Title: Ephx2_1 (Bifunctional epoxide hydrolase 2), Zea mays

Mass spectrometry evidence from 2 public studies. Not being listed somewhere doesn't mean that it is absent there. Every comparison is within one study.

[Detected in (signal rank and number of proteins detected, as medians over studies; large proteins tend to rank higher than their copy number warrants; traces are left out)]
- root; rank 1300 of 5200 (1 study)
- callus; rank 890 of 1400 (1 study)

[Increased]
- callus induced from immature embryo (one month) vs immature embryo [callus induced in culture from immature zygotic embryos of maize Tuxpeño VS-535 vs immature zygotic embryos of maize Tuxpeño VS-535]: quantified only in Callus from immature (n=3)
- live vs autoclaved Andropogon inoculum, both under drought [roots of greenhouse-grown maize plants inoculated with Andropogon virginicus soil rhizobiota]: 2.1-fold (n=3)